Homo sapiens B4DHW9 (4'-phosphopantetheine phosphatase)

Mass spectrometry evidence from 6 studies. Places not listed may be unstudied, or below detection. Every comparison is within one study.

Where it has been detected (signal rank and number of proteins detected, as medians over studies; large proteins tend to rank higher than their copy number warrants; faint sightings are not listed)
  T2 cells  no. 1200 of 4700 (1 study)
  T24 cells  no. 1600 of 5700 (1 study)
  blood platelets  no. 1700 of 4100 (1 study)
  AML cells  no. 2500 of 5700 (1 study)
  coronary artery smooth muscle cells  no. 2700 of 4000 (1 study)
  breast  no. 3800 of 7300 (1 study)